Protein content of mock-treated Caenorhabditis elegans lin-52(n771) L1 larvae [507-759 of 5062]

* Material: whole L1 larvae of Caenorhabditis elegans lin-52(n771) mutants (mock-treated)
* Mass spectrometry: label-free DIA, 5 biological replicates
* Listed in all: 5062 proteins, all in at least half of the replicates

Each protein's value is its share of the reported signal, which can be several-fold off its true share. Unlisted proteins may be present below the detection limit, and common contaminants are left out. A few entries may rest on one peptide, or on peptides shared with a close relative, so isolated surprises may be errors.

symbol	name	share (%)
arl-8	ADP-ribosylation factor-like protein 8B	0.031
K11H3.3	Putative tricarboxylate transport protein, mitochondrial	0.031
mbl-1	Muscleblind-like protein	0.031
gst-12	Glutathione S-Transferase	0.031
tat-4	Phospholipid-transporting ATPase	0.031
iars-2	Isoleucyl Amino-acyl tRNA Synthetase	0.031
CELE_R09B3.2	RRM domain-containing protein	0.031
dnpp-1	Aspartyl aminopeptidase	0.031
acdh-10	Probable medium-chain specific acyl-CoA dehydrogenase 10, mitochondrial	0.031
CELE_T09B4.5	Uncharacterized protein	0.031
C18B2.3	Uncharacterized protein	0.031
rpn-5	Proteasome Regulatory Particle, Non-ATPase-like	0.031
unc-89	Muscle M-line assembly protein unc-89	0.03
col-117	COLlagen	0.03
CELE_T25C12.3	C-type LECtin	0.03
unc-115	Actin-binding lim zn-finger protein limatin involved in axon guidance	0.03
swsn-6	SWI/SNF nucleosome remodeling complex component	0.03
clic-1	Clathrin light chain	0.03
hpo-34	ZM domain-containing protein	0.03
lin-40	DIOX_N domain-containing protein	0.029
CELE_F01F1.15	DUF3456 domain-containing protein	0.029
clec-50	C-type LECtin	0.029
dhs-9	DeHydrogenases, Short chain	0.029
elo-1	Long chain fatty acid elongase 1	0.029
CELE_F20G2.1	DeHydrogenases, Short chain	0.029
ugt-46	Putative UDP-glucuronosyltransferase ugt-46	0.029
cth-1	CystaTHionine gamma lyase	0.029
nucl-1	Nucleolin homolog 1	0.029
ttr-48	TransThyretin-Related family domain	0.029
CELE_T28D6.6	Developmentally-regulated GTP-binding protein 1	0.029
nuo-6	NADH Ubiquinone Oxidoreductase	0.029
acdh-9	Acyl CoA DeHydrogenase	0.029
CELE_ZK809.3	NADH dehydrogenase [ubiquinone] 1 beta subcomplex subunit 6	0.029
pyc-1	Pyruvate carboxylase 1	0.029
CELE_T19D12.4	VWFA domain-containing protein	0.029
wah-1	Worm AIF (Apoptosis inducing factor) Homolog	0.029
spp-3	SaPosin-like Protein family	0.028
CELE_Y71H2AM.4	NADH dehydrogenase [ubiquinone] 1 subunit C2	0.028
argk-1	ARGinine Kinase	0.028
atgp-1	Amino acid Transporter GlycoProtein subunit	0.028
CELE_Y54E5A.5	Polysaccharide biosynthesis domain-containing protein	0.028
C18H7.1	VWFA domain-containing protein	0.028
acs-14	Fatty Acid CoA Synthetase family	0.028
C25H3.9	NADH dehydrogenase [ubiquinone] 1 beta subcomplex subunit 5, mitochondrial	0.028
CELE_F37C12.3	Acyl carrier protein	0.028
cisd-3.2	CDGSH Iron Sulfur Domain protein homolog	0.028
CELE_T08G11.1	Vacuolar protein sorting-associated protein 13	0.028
hmg-12	High mobility group protein hmg-12	0.028
CELE_W09C5.1	Ribosome biogenesis protein NSA2 homolog	0.028
asp-5	ASpartyl Protease	0.028
CELE_F28B4.3	C-type LECtin	0.028
CELE_R09H10.5	EGF-like domain-containing protein	0.028
CELE_F38E9.5	Twinfilin	0.028
tag-18	Uncharacterized protein	0.028
CELE_F31D4.9	NADH dehydrogenase [ubiquinone] 1 alpha subcomplex subunit 1	0.028
CELE_F54D5.12	D-2-hydroxyglutarate dehydrogenase, mitochondrial	0.028
rab-7	RAB family	0.028
cco-1	Cytochrome C Oxidase	0.028
tnt-4	TropoNin T	0.028
wdr-4	tRNA (guanine-N(7)-)-methyltransferase non-catalytic subunit	0.028
ubc-18	Ubiquitin-conjugating enzyme E2 ubc-18	0.027
rpn-1	Proteasome Regulatory Particle, Non-ATPase-like	0.027
C47B2.2	Phosphoribosyltransferase domain-containing protein	0.027
atn-1	Alpha-actinin, sarcomeric	0.027
uaf-2	U2AF splicing factor	0.027
CELE_Y14H12B.1	C2H2-type domain-containing protein	0.027
ucr-2.2	Ubiquinol-Cytochrome c oxidoReductase complex	0.027
rpn-8	Proteasome Regulatory Particle, Non-ATPase-like	0.027
hpo-29	N-alpha-acetyltransferase 16, NatA auxiliary subunit	0.027
CELE_Y75B8A.13	LOW QUALITY PROTEIN: titin	0.027
CELE_R04F11.5	Mitochondrial import inner membrane translocase subunit Tim29	0.027
ncx-2	Na/Ca eXchangers	0.027
lpd-9	LiPid Depleted	0.027
CELE_VF13D12L.3	Malate dehydrogenase	0.027
rab-3	Ras-related protein Rab-3	0.027
CELE_R08E5.3	Methyltransferase domain-containing protein	0.027
dhs-24	DeHydrogenases, Short chain	0.027
CELE_M153.1	Pyrroline-5-carboxylate reductase	0.026
tln-1	FERM domain-containing protein	0.026
R102.4	Uncharacterized protein R102.4	0.026
yars-1	Tyrosine--tRNA ligase	0.026
vha-5	V-type proton ATPase 116 kDa subunit a 2	0.026
gss-1	Glutathione synthetase	0.026
gst-26	Glutathione S-Transferase	0.026
cuc-1	CU (Copper) Chaperonin	0.026
gst-24	Glutathione S-Transferase	0.026
abts-1	Anion exchange protein	0.026
asp-14	ASpartyl Protease	0.026
cytb-5.1	YTochrome B	0.025
dhs-18	DeHydrogenases, Short chain	0.025
CELE_Y51H1A.3	NADH dehydrogenase [ubiquinone] 1 beta subcomplex subunit 8, mitochondrial	0.025
cpz-2	CathePsin Z	0.025
CELE_Y42H9AR.1	PDZ GRASP-type domain-containing protein	0.025
CELE_F19C7.1	Secreted protein	0.025
usp-5	Ubiquitinyl hydrolase 1	0.025
CELE_F22B5.4	Cytochrome c oxidase subunit 4	0.025
CELE_F35D11.4	CYTH domain-containing protein	0.025
ilys-5	Invertebrate LYSozyme	0.025
sftb-1	Splicing Factor ThreeB (3b) Subunit homolog	0.025
mct-3	MonoCarboxylate Transporter family	0.025
rpn-13	Proteasomal ubiquitin receptor ADRM1 homolog	0.025
B0205.6	cysteine desulfurase	0.025
CELE_ZK484.3	Histone H1	0.025
CELE_Y48G8AL.5	tRNA (cytosine(34)-C(5))-methyltransferase	0.025
C01F1.3	dTDP-D-glucose 4,6-dehydratase	0.025
phat-5	PHAryngeal gland Toxin-related	0.025
pqn-52	Prion-like-(Q/N-rich)-domain-bearing protein	0.025
vha-6	V-type proton ATPase 116 kDa subunit a 3	0.025
abcf-3	ABC transporter, class F	0.025
lsm-8	LSM Sm-like protein	0.025
C12D8.1	K Homology domain-containing protein	0.025
CELE_F55H12.4	DB domain-containing protein	0.025
abcf-1	ABC transporter, class F	0.024
hach-1	3-hydroxyisobutyryl-CoA hydrolase, mitochondrial	0.024
mev-1	Succinate dehydrogenase cytochrome b560 subunit, mitochondrial	0.024
lpd-8	LiPid Depleted	0.024
ptr-12	PaTched Related family	0.024
CELE_Y69A2AR.28	PEST proteolytic signal-containing nuclear protein	0.024
dod-19	Downstream Of DAF-16 (Regulated by DAF-16)	0.024
dnj-13	DNaJ domain (Prokaryotic heat shock protein)	0.024
alh-7	ALdehyde deHydrogenase	0.024
rpn-9	Proteasome Regulatory Particle, Non-ATPase-like	0.024
CELE_F20A1.1	Secreted protein	0.024
xhd-1	xanthine dehydrogenase	0.024
mrg-1	Mortality factor related protein 1	0.024
elpc-2	ELongator complex Protein Component	0.024
mma-1	Leucine-rich PPR motif-containing protein, mitochondrial	0.024
arrd-25	ARRestin Domain protein	0.024
let-630	Small ribosomal subunit protein mS39	0.024
C07G3.15	T20D4.11-like domain-containing protein	0.024
hrpf-1	HnRNP F homolog	0.024
ttr-8	TransThyretin-Related family domain	0.024
CELE_T02D1.8	DUF4440 domain-containing protein	0.024
CELE_Y16B4A.2	Carboxypeptidase	0.024
teg-4	Tumorous Enhancer of Glp-1(Gf)	0.023
nmy-1	Non-muscle MYosin	0.023
spp-13	SaPosin-like Protein family	0.023
acs-5	Fatty Acid CoA Synthetase family	0.023
uggt-1	UDP-Glucose Glycoprotein glucosylTransferase	0.023
plst-1	PLaSTin (Actin bundling protein) homolog	0.023
npp-8	Nuclear Pore complex Protein	0.023
CELE_T02G5.3	EF-hand domain-containing protein	0.023
hcf-1	Host cell factor homolog hcf-1	0.023
gst-13	Glutathione S-Transferase	0.023
CELE_T04A8.7	1,4-alpha-glucan branching enzyme	0.023
CELE_Y53G8AL.2	NADH dehydrogenase [ubiquinone] 1 alpha subcomplex subunit 9, mitochondrial	0.023
CELE_R102.2	DUF4440 domain-containing protein	0.023
CELE_K07E3.4	formate--tetrahydrofolate ligase	0.023
C11D2.7	PUA domain-containing protein	0.023
SRP54	Signal recognition particle 54 kDa protein	0.023
glrx-5	Glutaredoxin	0.023
C14F11.6	dTDP-4-dehydrorhamnose 3,5-epimerase	0.023
W03F9.1	Zinc finger protein ZPR1 homolog	0.023
CELE_F25E5.2	Uncharacterized protein	0.023
spp-17	SaPosin-like Protein family	0.023
CELE_T06E6.1	WD repeat-containing protein 74	0.023
CELE_M116.5	Spectrin beta chain	0.023
CELE_F07E5.5	CCHC-type domain-containing protein	0.023
CELE_Y67H2A.10	C2H2-type domain-containing protein	0.023
CELE_K07F5.15	Leydig cell tumor 10 kDa protein homolog	0.023
CELE_F40A3.6	Uncharacterized protein	0.023
ain-1	ALG-1 INteracting protein	0.023
CELE_ZK418.9	K Homology domain-containing protein	0.023
acs-22	Fatty Acid CoA Synthetase family	0.023
inx-13	Innexin	0.023
C24D10.6	CHCH domain-containing protein	0.023
CELE_Y69A2AR.3	NADH dehydrogenase [ubiquinone] flavoprotein 3, mitochondrial	0.023
unc-33	Protein unc-33	0.023
tcer-1	TransCription Elongation Regulator homolog	0.023
srap-1	Serine Rich Adhesion Protein-like	0.023
nck-1	NCK (Non-Catalytic region of tyrosine Kinase) adaptor protein family	0.023
agxt-1	Serine--pyruvate aminotransferase	0.023
acs-4	Fatty Acid CoA Synthetase family	0.022
rpac-40	RNA Polymerase I/III (A/C) shared subunit	0.022
emb-4	Intron-binding protein aquarius	0.022
CELE_T22B11.4	Protein kinase domain-containing protein	0.022
CELE_R12E2.13	MIR domain-containing protein	0.022
alh-3	10-formyltetrahydrofolate dehydrogenase	0.022
maph-1.2	Microtubule-Associated Protein Homolog	0.022
CELE_F53F1.2	NADP-dependent oxidoreductase domain-containing protein	0.022
CELE_F10E7.5	Ribosome assembly factor mrt4	0.022
CELE_Y71H2AM.11	Peptidase M20 dimerisation domain-containing protein	0.022
ZC434.8	Probable arginine kinase ZC434.8	0.022
far-7	Fatty Acid/Retinol binding protein	0.022
pqn-27	Prion-like-(Q/N-rich)-domain-bearing protein	0.022
C17H12.2	Mab-21 domain-containing protein	0.022
nid-1	NIDogen (Basement membrane protein)	0.022
CELE_Y23H5B.5	U3 small nucleolar RNA-associated protein 15 homolog	0.022
C06A6.4	Aminoacylase	0.022
akt-1	Serine/threonine-protein kinase akt-1	0.022
glrx-3	Glutaredoxin 3	0.022
bckd-1b	Branched Chain Keto acid Dehydrogenase e1 (E1) subunit	0.022
CELE_Y54E10BR.5	Signal peptidase complex catalytic subunit SEC11	0.022
math-33	Ubiquitin carboxyl-terminal hydrolase 7	0.022
rsr-1	SR protein related	0.022
ost-1	SPARC	0.022
taco-1	Translational Activator of Cytochrome c Oxidase	0.022
aagr-2	Acid Alpha Glucosidase Relate	0.022
CELE_Y47G6A.21	DeHydrogenases, Short chain	0.022
hsp-75	Heat Shock Protein	0.022
ccar-1	CCAR1 homolog	0.022
rab-35	RAB family	0.022
npp-21	Nuclear Pore complex Protein	0.022
haf-6	HAlF transporter (PGP related)	0.022
pod-1	Coronin-7	0.021
epg-3	Ectopic P granules protein 3	0.021
CELE_Y66D12A.9	Proteasome activator complex subunit 3	0.021
kcc-1	K+/Cl-Cotransporter	0.021
C33A12.4	TFIP11	0.021
slc-36.2	SLC (SoLute Carrier) homolog	0.021
C50F2.3	Pre-mRNA-splicing factor SYF1	0.021
aly-1	Ref/ALY RNA export adaptor family	0.021
CELE_W03F8.4	EKC/KEOPS complex subunit TPRKB	0.021
nlp-26	Neuropeptide-Like Protein	0.021
cash-1	CKA And Striatin Homolog	0.021
rpoa-1	DNA-directed RNA polymerase subunit	0.021
B0564.2	Fe2OG dioxygenase domain-containing protein	0.021
cec-5	C.Elegans Chromodomain protein	0.021
wrk-1	Wrapper/Rega-1/Klingon homolog	0.021
CELE_LLC1.2	DUF19 domain-containing protein	0.021
CELE_Y111B2A.12	WD_REPEATS_REGION domain-containing protein	0.021
alp-1	ALP/Enigma encoding	0.021
mrpl-15	Mitochondrial Ribosomal Protein, Large	0.021
CELE_Y56A3A.19	Acyl carrier protein	0.021
B0238.11	HMG box domain-containing protein	0.021
CELE_ZK1321.4	PDZ domain-containing protein	0.021
CELE_Y69E1A.5	Phosphatidylethanolamine-binding protein	0.021
CELE_W07E11.1	glutamate synthase (NADH)	0.021
nep-22	NEPrilysin metallopeptidase family	0.021
CELE_F28H7.3	Fungal lipase-type domain-containing protein	0.021
CELE_F56B3.11	Mitochondrial import inner membrane translocase subunit Tim21	0.021
dhc-1	Dynein heavy chain, cytoplasmic	0.021
npp-12	Nuclear Pore complex Protein	0.021
CELE_Y71H2AR.1	Thioredoxin domain-containing protein 17	0.021
lim-9	LIM domain family	0.021
pkc-1	Protein kinase C-like 1B	0.021
cdc-37	Probable Hsp90 co-chaperone cdc37	0.02
elc-1	ELongin C	0.02
imb-1	IMportin Beta family	0.02
acs-19	Acetyl-coenzyme A synthetase	0.02
CELE_R07E4.3	Cytochrome b-c1 complex subunit 8	0.02
CELE_Y77E11A.7	SET domain-containing protein	0.02
sec-24.1	Yeast SEC homolog	0.02
CELE_T12D8.5	Secreted protein	0.02
CELE_T12D8.10	BolA family protein	0.02
emb-8	NADPH--cytochrome P450 reductase	0.02
CELE_F49H12.5	Thioredoxin domain-containing protein	0.02
dpf-4	Dipeptidyl Peptidase Four (IV) family	0.02
CELE_F32A11.1	Mitochondrial import inner membrane translocase subunit Tim21	0.02
CELE_K09E2.3	DUF1513 domain-containing protein	0.02
snt-1	Synaptotagmin-1	0.02
CELE_H24K24.4	tRNA (uracil(54)-C(5))-methyltransferase	0.02
CELE_Y10G11A.1	5'-nucleotidase	0.02